Title: Proteome of human A673 Ewing sarcoma cells expressing a control shRNA in 2D culture (rows 1–396 of 6337)

A673 is a human Ewing sarcoma cell line driven by the EWS-FLI1 fusion oncogene. These cells carried a control shRNA against GFP, were grown attached to plastic, and were analysed whole by TMT-labelled mass spectrometry.

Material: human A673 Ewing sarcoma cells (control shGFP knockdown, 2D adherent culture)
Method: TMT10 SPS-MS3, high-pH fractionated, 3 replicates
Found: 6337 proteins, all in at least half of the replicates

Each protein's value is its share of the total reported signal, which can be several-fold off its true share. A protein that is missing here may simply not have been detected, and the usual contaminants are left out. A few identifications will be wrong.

{"rank": 1, "gene": "HSP90AB1", "amount (ppm)": 8200}
{"rank": 2, "gene": "EEF1A1", "amount (ppm)": 7700}
{"rank": 3, "gene": "GAPDH", "amount (ppm)": 7100}
{"rank": 4, "gene": "ACTB", "amount (ppm)": 7100}
{"rank": 5, "gene": "DYNC1H1", "amount (ppm)": 7000}
{"rank": 6, "gene": "EEF2", "amount (ppm)": 6300}
{"rank": 7, "gene": "HSPA8", "amount (ppm)": 6100}
{"rank": 8, "gene": "PRKDC", "amount (ppm)": 5300}
{"rank": 9, "gene": "TUBA1C", "amount (ppm)": 5300}
{"rank": 10, "gene": "ENO1", "amount (ppm)": 5000}
{"rank": 11, "gene": "PKM", "amount (ppm)": 4700}
{"rank": 12, "gene": "FASN", "amount (ppm)": 4600}
{"rank": 13, "gene": "FLNA", "amount (ppm)": 3800}
{"rank": 14, "gene": "MYH9", "amount (ppm)": 3700}
{"rank": 15, "gene": "H4C1", "amount (ppm)": 3700}
{"rank": 16, "gene": "NCL", "amount (ppm)": 3600}
{"rank": 17, "gene": "PLEC", "amount (ppm)": 3500}
{"rank": 18, "gene": "LRPPRC", "amount (ppm)": 3500}
{"rank": 19, "gene": "H2BC12", "amount (ppm)": 3300}
{"rank": 20, "gene": "LDHB", "amount (ppm)": 3000}
{"rank": 21, "gene": "HSP90AA1", "amount (ppm)": 2900}
{"rank": 22, "gene": "CLTC", "amount (ppm)": 2900}
{"rank": 23, "gene": "HSPD1", "amount (ppm)": 2700}
{"rank": 24, "gene": "HNRNPU", "amount (ppm)": 2700}
{"rank": 25, "gene": "PGK1", "amount (ppm)": 2600}
{"rank": 26, "gene": "XRCC6", "amount (ppm)": 2500}
{"rank": 27, "gene": "SLC25A6", "amount (ppm)": 2500}
{"rank": 28, "gene": "CKAP5", "amount (ppm)": 2500}
{"rank": 29, "gene": "CCT8", "amount (ppm)": 2400}
{"rank": 30, "gene": "ATP1A1", "amount (ppm)": 2300}
{"rank": 31, "gene": "UBA1", "amount (ppm)": 2300}
{"rank": 32, "gene": "YWHAE", "amount (ppm)": 2300}
{"rank": 33, "gene": "HSP90B1", "amount (ppm)": 2200}
{"rank": 34, "gene": "ATP5F1A", "amount (ppm)": 2200}
{"rank": 35, "gene": "TUBB4B", "amount (ppm)": 2200}
{"rank": 36, "gene": "TLN1", "amount (ppm)": 2200}
{"rank": 37, "gene": "CCT5", "amount (ppm)": 2200}
{"rank": 38, "gene": "LDHA", "amount (ppm)": 2100}
{"rank": 39, "gene": "EPRS1", "amount (ppm)": 2100}
{"rank": 40, "gene": "VCP", "amount (ppm)": 2100}
{"rank": 41, "gene": "CCT7", "amount (ppm)": 2100}
{"rank": 42, "gene": "XRCC5", "amount (ppm)": 2100}
{"rank": 43, "gene": "DDX46", "amount (ppm)": 2100}
{"rank": 44, "gene": "MSN", "amount (ppm)": 2100}
{"rank": 45, "gene": "CAD", "amount (ppm)": 2100}
{"rank": 46, "gene": "CCT2", "amount (ppm)": 2100}
{"rank": 47, "gene": "PRPF8", "amount (ppm)": 2000}
{"rank": 48, "gene": "CCT3", "amount (ppm)": 2000}
{"rank": 49, "gene": "SNRNP200", "amount (ppm)": 2000}
{"rank": 50, "gene": "IPO5", "amount (ppm)": 2000}
{"rank": 51, "gene": "HSPH1", "amount (ppm)": 1900}
{"rank": 52, "gene": "HSPA4", "amount (ppm)": 1900}
{"rank": 53, "gene": "EIF4A1", "amount (ppm)": 1900}
{"rank": 54, "gene": "ATP5F1B", "amount (ppm)": 1900}
{"rank": 55, "gene": "TCP1", "amount (ppm)": 1900}
{"rank": 56, "gene": "ATP2A2", "amount (ppm)": 1800}
{"rank": 57, "gene": "EEF1G", "amount (ppm)": 1800}
{"rank": 58, "gene": "ACTN4", "amount (ppm)": 1800}
{"rank": 59, "gene": "PARP1", "amount (ppm)": 1800}
{"rank": 60, "gene": "PGD", "amount (ppm)": 1800}
{"rank": 61, "gene": "H3C1", "amount (ppm)": 1800}
{"rank": 62, "gene": "RPS3", "amount (ppm)": 1700}
{"rank": 63, "gene": "HNRNPM", "amount (ppm)": 1700}
{"rank": 64, "gene": "DHX9", "amount (ppm)": 1700}
{"rank": 65, "gene": "EIF3A", "amount (ppm)": 1700}
{"rank": 66, "gene": "HSPA9", "amount (ppm)": 1700}
{"rank": 67, "gene": "MDH2", "amount (ppm)": 1700}
{"rank": 68, "gene": "GDI2", "amount (ppm)": 1600}
{"rank": 69, "gene": "GPI", "amount (ppm)": 1600}
{"rank": 70, "gene": "GCN1", "amount (ppm)": 1600}
{"rank": 71, "gene": "AARS1", "amount (ppm)": 1600}
{"rank": 72, "gene": "TPI1", "amount (ppm)": 1500}
{"rank": 73, "gene": "TFRC", "amount (ppm)": 1500}
{"rank": 74, "gene": "CAND1", "amount (ppm)": 1500}
{"rank": 75, "gene": "VDAC1", "amount (ppm)": 1500}
{"rank": 76, "gene": "CCT4", "amount (ppm)": 1500}
{"rank": 77, "gene": "SPTBN1", "amount (ppm)": 1500}
{"rank": 78, "gene": "LARS1", "amount (ppm)": 1500}
{"rank": 79, "gene": "DDX21", "amount (ppm)": 1500}
{"rank": 80, "gene": "RPS2", "amount (ppm)": 1500}
{"rank": 81, "gene": "GART", "amount (ppm)": 1400}
{"rank": 82, "gene": "THRAP3", "amount (ppm)": 1400}
{"rank": 83, "gene": "CCT6A", "amount (ppm)": 1400}
{"rank": 84, "gene": "PDIA4", "amount (ppm)": 1400}
{"rank": 85, "gene": "AHCY", "amount (ppm)": 1400}
{"rank": 86, "gene": "CANX", "amount (ppm)": 1400}
{"rank": 87, "gene": "ANXA6", "amount (ppm)": 1400}
{"rank": 88, "gene": "SF3B1", "amount (ppm)": 1400}
{"rank": 89, "gene": "CSE1L", "amount (ppm)": 1400}
{"rank": 90, "gene": "SON", "amount (ppm)": 1400}
{"rank": 91, "gene": "EIF4G1", "amount (ppm)": 1400}
{"rank": 92, "gene": "SRRM2", "amount (ppm)": 1400}
{"rank": 93, "gene": "MYH10", "amount (ppm)": 1400}
{"rank": 94, "gene": "PA2G4", "amount (ppm)": 1400}
{"rank": 95, "gene": "VARS1", "amount (ppm)": 1400}
{"rank": 96, "gene": "HNRNPC", "amount (ppm)": 1400}
{"rank": 97, "gene": "FKBP4", "amount (ppm)": 1400}
{"rank": 98, "gene": "HNRNPR", "amount (ppm)": 1400}
{"rank": 99, "gene": "RPN1", "amount (ppm)": 1400}
{"rank": 100, "gene": "KTN1", "amount (ppm)": 1300}
{"rank": 101, "gene": "SUPT16H", "amount (ppm)": 1300}
{"rank": 102, "gene": "PHGDH", "amount (ppm)": 1300}
{"rank": 103, "gene": "ACLY", "amount (ppm)": 1300}
{"rank": 104, "gene": "DPYSL2", "amount (ppm)": 1300}
{"rank": 105, "gene": "RPL3", "amount (ppm)": 1300}
{"rank": 106, "gene": "ALDOA", "amount (ppm)": 1300}
{"rank": 107, "gene": "SRSF6", "amount (ppm)": 1300}
{"rank": 108, "gene": "LMNB1", "amount (ppm)": 1300}
{"rank": 109, "gene": "RACK1", "amount (ppm)": 1300}
{"rank": 110, "gene": "BCLAF1", "amount (ppm)": 1300}
{"rank": 111, "gene": "CHD4", "amount (ppm)": 1300}
{"rank": 112, "gene": "IMMT", "amount (ppm)": 1300}
{"rank": 113, "gene": "IARS1", "amount (ppm)": 1300}
{"rank": 114, "gene": "PCNA", "amount (ppm)": 1300}
{"rank": 115, "gene": "PPP2R1A", "amount (ppm)": 1300}
{"rank": 116, "gene": "NNT", "amount (ppm)": 1300}
{"rank": 117, "gene": "SLC25A3", "amount (ppm)": 1200}
{"rank": 118, "gene": "MAP1B", "amount (ppm)": 1200}
{"rank": 119, "gene": "PSAT1", "amount (ppm)": 1200}
{"rank": 120, "gene": "RARS1", "amount (ppm)": 1200}
{"rank": 121, "gene": "RPL5", "amount (ppm)": 1200}
{"rank": 122, "gene": "RAB7A", "amount (ppm)": 1200}
{"rank": 123, "gene": "GARS1", "amount (ppm)": 1200}
{"rank": 124, "gene": "RPLP0", "amount (ppm)": 1200}
{"rank": 125, "gene": "CES1", "amount (ppm)": 1200}
{"rank": 126, "gene": "MCM3", "amount (ppm)": 1200}
{"rank": 127, "gene": "NONO", "amount (ppm)": 1200}
{"rank": 128, "gene": "VCL", "amount (ppm)": 1200}
{"rank": 129, "gene": "P4HB", "amount (ppm)": 1200}
{"rank": 130, "gene": "IQGAP1", "amount (ppm)": 1200}
{"rank": 131, "gene": "SMC2", "amount (ppm)": 1200}
{"rank": 132, "gene": "DNMT1", "amount (ppm)": 1200}
{"rank": 133, "gene": "SMC4", "amount (ppm)": 1200}
{"rank": 134, "gene": "CFL1", "amount (ppm)": 1200}
{"rank": 135, "gene": "FSCN1", "amount (ppm)": 1200}
{"rank": 136, "gene": "FARSB", "amount (ppm)": 1200}
{"rank": 137, "gene": "MCM6", "amount (ppm)": 1100}
{"rank": 138, "gene": "CAP1", "amount (ppm)": 1100}
{"rank": 139, "gene": "PSMD2", "amount (ppm)": 1100}
{"rank": 140, "gene": "YARS1", "amount (ppm)": 1100}
{"rank": 141, "gene": "ILF3", "amount (ppm)": 1100}
{"rank": 142, "gene": "HSPA5", "amount (ppm)": 1100}
{"rank": 143, "gene": "DHX15", "amount (ppm)": 1100}
{"rank": 144, "gene": "NAA15", "amount (ppm)": 1100}
{"rank": 145, "gene": "NPM1", "amount (ppm)": 1100}
{"rank": 146, "gene": "HADHA", "amount (ppm)": 1100}
{"rank": 147, "gene": "RPL10A", "amount (ppm)": 1100}
{"rank": 148, "gene": "PRP4K", "amount (ppm)": 1100}
{"rank": 149, "gene": "TUBB6", "amount (ppm)": 1100}
{"rank": 150, "gene": "GLG1", "amount (ppm)": 1100}
{"rank": 151, "gene": "ATIC", "amount (ppm)": 1100}
{"rank": 152, "gene": "ASNS", "amount (ppm)": 1100}
{"rank": 153, "gene": "EIF5B", "amount (ppm)": 1100}
{"rank": 154, "gene": "SSRP1", "amount (ppm)": 1100}
{"rank": 155, "gene": "MYBBP1A", "amount (ppm)": 1100}
{"rank": 156, "gene": "NME2", "amount (ppm)": 1100}
{"rank": 157, "gene": "TRAP1", "amount (ppm)": 1100}
{"rank": 158, "gene": "GMPS", "amount (ppm)": 1100}
{"rank": 159, "gene": "MCM2", "amount (ppm)": 1100}
{"rank": 160, "gene": "SND1", "amount (ppm)": 1100}
{"rank": 161, "gene": "SMARCA5", "amount (ppm)": 1100}
{"rank": 162, "gene": "RAN", "amount (ppm)": 1100}
{"rank": 163, "gene": "ANXA2", "amount (ppm)": 1100}
{"rank": 164, "gene": "TOP2B", "amount (ppm)": 1100}
{"rank": 165, "gene": "RPL7A", "amount (ppm)": 1100}
{"rank": 166, "gene": "PGAM1", "amount (ppm)": 1000}
{"rank": 167, "gene": "GANAB", "amount (ppm)": 1000}
{"rank": 168, "gene": "CALR", "amount (ppm)": 1000}
{"rank": 169, "gene": "MCM5", "amount (ppm)": 1000}
{"rank": 170, "gene": "VDAC2", "amount (ppm)": 1000}
{"rank": 171, "gene": "NUMA1", "amount (ppm)": 1000}
{"rank": 172, "gene": "PSMD1", "amount (ppm)": 1000}
{"rank": 173, "gene": "EIF3B", "amount (ppm)": 1000}
{"rank": 174, "gene": "HNRNPA1", "amount (ppm)": 1000}
{"rank": 175, "gene": "TKT", "amount (ppm)": 1000}
{"rank": 176, "gene": "TARS1", "amount (ppm)": 1000}
{"rank": 177, "gene": "RPS3A", "amount (ppm)": 1000}
{"rank": 178, "gene": "NUDC", "amount (ppm)": 1000}
{"rank": 179, "gene": "TOP1", "amount (ppm)": 1000}
{"rank": 180, "gene": "TUFM", "amount (ppm)": 1000}
{"rank": 181, "gene": "MTHFD1", "amount (ppm)": 1000}
{"rank": 182, "gene": "VIM", "amount (ppm)": 1000}
{"rank": 183, "gene": "MCM7", "amount (ppm)": 1000}
{"rank": 184, "gene": "LUC7L3", "amount (ppm)": 1000}
{"rank": 185, "gene": "RANBP2", "amount (ppm)": 1000}
{"rank": 186, "gene": "G6PD", "amount (ppm)": 990}
{"rank": 187, "gene": "CS", "amount (ppm)": 990}
{"rank": 188, "gene": "SSB", "amount (ppm)": 990}
{"rank": 189, "gene": "RPS4X", "amount (ppm)": 980}
{"rank": 190, "gene": "HSPA1B", "amount (ppm)": 980}
{"rank": 191, "gene": "PDS5B", "amount (ppm)": 980}
{"rank": 192, "gene": "UBR4", "amount (ppm)": 980}
{"rank": 193, "gene": "YWHAZ", "amount (ppm)": 980}
{"rank": 194, "gene": "PNN", "amount (ppm)": 970}
{"rank": 195, "gene": "DDX3X", "amount (ppm)": 960}
{"rank": 196, "gene": "KARS1", "amount (ppm)": 960}
{"rank": 197, "gene": "HYOU1", "amount (ppm)": 950}
{"rank": 198, "gene": "SLC3A2", "amount (ppm)": 950}
{"rank": 199, "gene": "HNRNPK", "amount (ppm)": 940}
{"rank": 200, "gene": "LETM1", "amount (ppm)": 940}
{"rank": 201, "gene": "MSH6", "amount (ppm)": 940}
{"rank": 202, "gene": "XPO1", "amount (ppm)": 940}
{"rank": 203, "gene": "CSDE1", "amount (ppm)": 940}
{"rank": 204, "gene": "PDIA3", "amount (ppm)": 930}
{"rank": 205, "gene": "PFN1", "amount (ppm)": 930}
{"rank": 206, "gene": "TRA2B", "amount (ppm)": 930}
{"rank": 207, "gene": "PFKP", "amount (ppm)": 930}
{"rank": 208, "gene": "PHB2", "amount (ppm)": 910}
{"rank": 209, "gene": "STIP1", "amount (ppm)": 910}
{"rank": 210, "gene": "HNRNPA2B1", "amount (ppm)": 910}
{"rank": 211, "gene": "RAB1A", "amount (ppm)": 910}
{"rank": 212, "gene": "DDX39A", "amount (ppm)": 910}
{"rank": 213, "gene": "USP7", "amount (ppm)": 910}
{"rank": 214, "gene": "DDB1", "amount (ppm)": 900}
{"rank": 215, "gene": "ILF2", "amount (ppm)": 900}
{"rank": 216, "gene": "DDX23", "amount (ppm)": 900}
{"rank": 217, "gene": "RAB8A", "amount (ppm)": 890}
{"rank": 218, "gene": "MDN1", "amount (ppm)": 890}
{"rank": 219, "gene": "H1-5", "amount (ppm)": 890}
{"rank": 220, "gene": "PAICS", "amount (ppm)": 890}
{"rank": 221, "gene": "NAT10", "amount (ppm)": 890}
{"rank": 222, "gene": "MACROH2A2", "amount (ppm)": 880}
{"rank": 223, "gene": "KPNB1", "amount (ppm)": 880}
{"rank": 224, "gene": "HNRNPUL2", "amount (ppm)": 880}
{"rank": 225, "gene": "SF3B3", "amount (ppm)": 870}
{"rank": 226, "gene": "CAV1", "amount (ppm)": 870}
{"rank": 227, "gene": "NARS1", "amount (ppm)": 870}
{"rank": 228, "gene": "DDX1", "amount (ppm)": 870}
{"rank": 229, "gene": "RUVBL1", "amount (ppm)": 860}
{"rank": 230, "gene": "RBBP6", "amount (ppm)": 860}
{"rank": 231, "gene": "EFTUD2", "amount (ppm)": 860}
{"rank": 232, "gene": "HNRNPH1", "amount (ppm)": 860}
{"rank": 233, "gene": "IDH1", "amount (ppm)": 850}
{"rank": 234, "gene": "RPL9", "amount (ppm)": 850}
{"rank": 235, "gene": "IGF2BP1", "amount (ppm)": 850}
{"rank": 236, "gene": "KIF5B", "amount (ppm)": 850}
{"rank": 237, "gene": "WDR1", "amount (ppm)": 850}
{"rank": 238, "gene": "PTBP1", "amount (ppm)": 840}
{"rank": 239, "gene": "NOLC1", "amount (ppm)": 840}
{"rank": 240, "gene": "MCM4", "amount (ppm)": 840}
{"rank": 241, "gene": "LUC7L2", "amount (ppm)": 840}
{"rank": 242, "gene": "RSL1D1", "amount (ppm)": 830}
{"rank": 243, "gene": "RUVBL2", "amount (ppm)": 830}
{"rank": 244, "gene": "CKAP4", "amount (ppm)": 820}
{"rank": 245, "gene": "EPB41", "amount (ppm)": 820}
{"rank": 246, "gene": "ECPAS", "amount (ppm)": 820}
{"rank": 247, "gene": "PDCD11", "amount (ppm)": 820}
{"rank": 248, "gene": "PRMT1", "amount (ppm)": 820}
{"rank": 249, "gene": "PDCD6IP", "amount (ppm)": 820}
{"rank": 250, "gene": "GSPT1", "amount (ppm)": 810}
{"rank": 251, "gene": "SMC1A", "amount (ppm)": 810}
{"rank": 252, "gene": "MARS1", "amount (ppm)": 810}
{"rank": 253, "gene": "NCAPD2", "amount (ppm)": 800}
{"rank": 254, "gene": "LONP1", "amount (ppm)": 800}
{"rank": 255, "gene": "UBA2", "amount (ppm)": 800}
{"rank": 256, "gene": "GSTM1", "amount (ppm)": 800}
{"rank": 257, "gene": "PCBP1", "amount (ppm)": 800}
{"rank": 258, "gene": "RPL13A", "amount (ppm)": 800}
{"rank": 259, "gene": "RPN2", "amount (ppm)": 800}
{"rank": 260, "gene": "GFPT1", "amount (ppm)": 790}
{"rank": 261, "gene": "DARS1", "amount (ppm)": 790}
{"rank": 262, "gene": "HK2", "amount (ppm)": 790}
{"rank": 263, "gene": "PSMC2", "amount (ppm)": 790}
{"rank": 264, "gene": "PABPC1", "amount (ppm)": 780}
{"rank": 265, "gene": "SYNCRIP", "amount (ppm)": 780}
{"rank": 266, "gene": "EIF4G2", "amount (ppm)": 780}
{"rank": 267, "gene": "HMGB1", "amount (ppm)": 780}
{"rank": 268, "gene": "AFG3L2", "amount (ppm)": 780}
{"rank": 269, "gene": "COPA", "amount (ppm)": 780}
{"rank": 270, "gene": "GTF2I", "amount (ppm)": 780}
{"rank": 271, "gene": "RPL4", "amount (ppm)": 780}
{"rank": 272, "gene": "PPIB", "amount (ppm)": 780}
{"rank": 273, "gene": "MDH1", "amount (ppm)": 770}
{"rank": 274, "gene": "RPA1", "amount (ppm)": 770}
{"rank": 275, "gene": "RPL6", "amount (ppm)": 770}
{"rank": 276, "gene": "ABCE1", "amount (ppm)": 770}
{"rank": 277, "gene": "TOP2A", "amount (ppm)": 760}
{"rank": 278, "gene": "SNRNP70", "amount (ppm)": 760}
{"rank": 279, "gene": "HNRNPA3", "amount (ppm)": 750}
{"rank": 280, "gene": "CORO1C", "amount (ppm)": 750}
{"rank": 281, "gene": "MTREX", "amount (ppm)": 750}
{"rank": 282, "gene": "MAT2A", "amount (ppm)": 750}
{"rank": 283, "gene": "DDX17", "amount (ppm)": 740}
{"rank": 284, "gene": "NRDC", "amount (ppm)": 740}
{"rank": 285, "gene": "UTP20", "amount (ppm)": 740}
{"rank": 286, "gene": "PRPF40A", "amount (ppm)": 740}
{"rank": 287, "gene": "SAE1", "amount (ppm)": 730}
{"rank": 288, "gene": "MACF1", "amount (ppm)": 730}
{"rank": 289, "gene": "TPT1", "amount (ppm)": 730}
{"rank": 290, "gene": "TUBB", "amount (ppm)": 730}
{"rank": 291, "gene": "RPL7", "amount (ppm)": 730}
{"rank": 292, "gene": "RPS11", "amount (ppm)": 730}
{"rank": 293, "gene": "SMCHD1", "amount (ppm)": 730}
{"rank": 294, "gene": "DDX5", "amount (ppm)": 730}
{"rank": 295, "gene": "SPTAN1", "amount (ppm)": 730}
{"rank": 296, "gene": "SRSF11", "amount (ppm)": 720}
{"rank": 297, "gene": "ADH5", "amount (ppm)": 720}
{"rank": 298, "gene": "TUBA4A", "amount (ppm)": 720}
{"rank": 299, "gene": "MKI67", "amount (ppm)": 710}
{"rank": 300, "gene": "ATP5F1C", "amount (ppm)": 710}
{"rank": 301, "gene": "LMNB2", "amount (ppm)": 710}
{"rank": 302, "gene": "MATR3", "amount (ppm)": 710}
{"rank": 303, "gene": "PSMD11", "amount (ppm)": 700}
{"rank": 304, "gene": "SMC3", "amount (ppm)": 700}
{"rank": 305, "gene": "HUWE1", "amount (ppm)": 700}
{"rank": 306, "gene": "PRDX6", "amount (ppm)": 700}
{"rank": 307, "gene": "GEMIN5", "amount (ppm)": 690}
{"rank": 308, "gene": "PHB1", "amount (ppm)": 690}
{"rank": 309, "gene": "PSMA6", "amount (ppm)": 690}
{"rank": 310, "gene": "H1-3", "amount (ppm)": 690}
{"rank": 311, "gene": "HSPE1", "amount (ppm)": 680}
{"rank": 312, "gene": "HSD17B4", "amount (ppm)": 680}
{"rank": 313, "gene": "BAZ1B", "amount (ppm)": 680}
{"rank": 314, "gene": "XPO5", "amount (ppm)": 680}
{"rank": 315, "gene": "PSMA3", "amount (ppm)": 680}
{"rank": 316, "gene": "ETF1", "amount (ppm)": 680}
{"rank": 317, "gene": "RPS16", "amount (ppm)": 680}
{"rank": 318, "gene": "RBM39", "amount (ppm)": 680}
{"rank": 319, "gene": "LRRC59", "amount (ppm)": 680}
{"rank": 320, "gene": "NEFM", "amount (ppm)": 670}
{"rank": 321, "gene": "BCAP31", "amount (ppm)": 670}
{"rank": 322, "gene": "STRAP", "amount (ppm)": 670}
{"rank": 323, "gene": "FLNB", "amount (ppm)": 670}
{"rank": 324, "gene": "DIAPH1", "amount (ppm)": 660}
{"rank": 325, "gene": "USP5", "amount (ppm)": 660}
{"rank": 326, "gene": "SMARCA4", "amount (ppm)": 660}
{"rank": 327, "gene": "ACSL3", "amount (ppm)": 660}
{"rank": 328, "gene": "SHMT2", "amount (ppm)": 660}
{"rank": 329, "gene": "NASP", "amount (ppm)": 660}
{"rank": 330, "gene": "SERPINH1", "amount (ppm)": 660}
{"rank": 331, "gene": "NUP93", "amount (ppm)": 660}
{"rank": 332, "gene": "PRDX2", "amount (ppm)": 660}
{"rank": 333, "gene": "RRBP1", "amount (ppm)": 660}
{"rank": 334, "gene": "PRMT5", "amount (ppm)": 660}
{"rank": 335, "gene": "PSMA7", "amount (ppm)": 650}
{"rank": 336, "gene": "CTPS1", "amount (ppm)": 650}
{"rank": 337, "gene": "RIF1", "amount (ppm)": 650}
{"rank": 338, "gene": "DNM1L", "amount (ppm)": 650}
{"rank": 339, "gene": "RPL18A", "amount (ppm)": 650}
{"rank": 340, "gene": "MSH2", "amount (ppm)": 650}
{"rank": 341, "gene": "ITGB1", "amount (ppm)": 640}
{"rank": 342, "gene": "RPS8", "amount (ppm)": 640}
{"rank": 343, "gene": "RAC1", "amount (ppm)": 640}
{"rank": 344, "gene": "U2AF2", "amount (ppm)": 640}
{"rank": 345, "gene": "TNPO1", "amount (ppm)": 640}
{"rank": 346, "gene": "SORD", "amount (ppm)": 640}
{"rank": 347, "gene": "EIF3CL", "amount (ppm)": 640}
{"rank": 348, "gene": "DPP3", "amount (ppm)": 640}
{"rank": 349, "gene": "AIFM1", "amount (ppm)": 640}
{"rank": 350, "gene": "GTPBP4", "amount (ppm)": 640}
{"rank": 351, "gene": "UGT3A2", "amount (ppm)": 640}
{"rank": 352, "gene": "NOP56", "amount (ppm)": 640}
{"rank": 353, "gene": "LTA4H", "amount (ppm)": 640}
{"rank": 354, "gene": "GNAI2", "amount (ppm)": 630}
{"rank": 355, "gene": "ARF5", "amount (ppm)": 630}
{"rank": 356, "gene": "GOT2", "amount (ppm)": 630}
{"rank": 357, "gene": "UPF1", "amount (ppm)": 630}
{"rank": 358, "gene": "SEC63", "amount (ppm)": 630}
{"rank": 359, "gene": "IGF2R", "amount (ppm)": 630}
{"rank": 360, "gene": "TALDO1", "amount (ppm)": 630}
{"rank": 361, "gene": "PSMC4", "amount (ppm)": 630}
{"rank": 362, "gene": "UCHL1", "amount (ppm)": 630}
{"rank": 363, "gene": "PUF60", "amount (ppm)": 630}
{"rank": 364, "gene": "CLIC1", "amount (ppm)": 630}
{"rank": 365, "gene": "NOP58", "amount (ppm)": 620}
{"rank": 366, "gene": "YWHAG", "amount (ppm)": 620}
{"rank": 367, "gene": "ALDH18A1", "amount (ppm)": 620}
{"rank": 368, "gene": "YWHAQ", "amount (ppm)": 620}
{"rank": 369, "gene": "COPB1", "amount (ppm)": 620}
{"rank": 370, "gene": "SARS1", "amount (ppm)": 620}
{"rank": 371, "gene": "TRIM28", "amount (ppm)": 620}
{"rank": 372, "gene": "PFKM", "amount (ppm)": 620}
{"rank": 373, "gene": "HSD17B12", "amount (ppm)": 620}
{"rank": 374, "gene": "EIF3L", "amount (ppm)": 610}
{"rank": 375, "gene": "EIF4A3", "amount (ppm)": 610}
{"rank": 376, "gene": "HNRNPF", "amount (ppm)": 610}
{"rank": 377, "gene": "FH", "amount (ppm)": 610}
{"rank": 378, "gene": "RBBP4", "amount (ppm)": 610}
{"rank": 379, "gene": "U2SURP", "amount (ppm)": 610}
{"rank": 380, "gene": "DDOST", "amount (ppm)": 610}
{"rank": 381, "gene": "API5", "amount (ppm)": 600}
{"rank": 382, "gene": "ACTR3", "amount (ppm)": 600}
{"rank": 383, "gene": "COPB2", "amount (ppm)": 590}
{"rank": 384, "gene": "EIF2A", "amount (ppm)": 590}
{"rank": 385, "gene": "TXNRD1", "amount (ppm)": 590}
{"rank": 386, "gene": "STT3A", "amount (ppm)": 590}
{"rank": 387, "gene": "PES1", "amount (ppm)": 590}
{"rank": 388, "gene": "HDLBP", "amount (ppm)": 590}
{"rank": 389, "gene": "ACO2", "amount (ppm)": 590}
{"rank": 390, "gene": "EIF3I", "amount (ppm)": 590}
{"rank": 391, "gene": "EIF2S3", "amount (ppm)": 580}
{"rank": 392, "gene": "EIF2S1", "amount (ppm)": 580}
{"rank": 393, "gene": "SLC25A5", "amount (ppm)": 580}
{"rank": 394, "gene": "CYFIP1", "amount (ppm)": 580}
{"rank": 395, "gene": "EEF1D", "amount (ppm)": 580}
{"rank": 396, "gene": "SRSF2", "amount (ppm)": 570}

Chaperones (HSP90AB1, HSPA8), translation factors (EEF1A1, EEF2), glycolytic enzymes (GAPDH, ENO1, PKM) and actin lead the list, as expected for a proliferating cell line. Large proteins such as cytoplasmic dynein heavy chain, DNA-PKcs (PRKDC) and fatty acid synthase also rank high.